== Sexual differentiation process protein isp4 (isp4), Schizosaccharomyces pombe [P40900] ==

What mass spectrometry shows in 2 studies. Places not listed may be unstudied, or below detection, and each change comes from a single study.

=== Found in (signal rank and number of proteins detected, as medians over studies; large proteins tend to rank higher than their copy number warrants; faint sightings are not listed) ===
cultured cells | no. 1600 of 2300 (1 study)

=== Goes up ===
phosphate-free medium for 4 h vs before starvation, in Schizosaccharomyces pombe whole-cell lysates: 6.7-fold
phosphate-free medium for 8 h vs before starvation, in Schizosaccharomyces pombe whole-cell lysates: 8.7-fold
phosphate-free medium for 12 h vs before starvation, in Schizosaccharomyces pombe whole-cell lysates: 7.5-fold
phosphate-free medium for 24 h vs before starvation, in Schizosaccharomyces pombe whole-cell lysates: 3.2-fold